rps15 40S ribosomal protein S15 in Xenopus tropicalis [Q5RJJ6]

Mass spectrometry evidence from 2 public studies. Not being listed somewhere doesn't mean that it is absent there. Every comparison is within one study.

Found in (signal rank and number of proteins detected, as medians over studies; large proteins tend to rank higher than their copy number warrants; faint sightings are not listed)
embryo | rank 280 of 1900 (1 study)
toe tip | rank 340 of 2300 (1 study)
back skin | rank 420 of 2100 (1 study)
toe tip with claw | rank 1100 of 2100 (1 study)

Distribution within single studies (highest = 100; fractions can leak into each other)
toe tip 100, back skin 82, toe tip with claw 14

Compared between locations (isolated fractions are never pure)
Xenopus tropicalis | clawed inner toe tips vs back skin | 6.3x lower (n=3)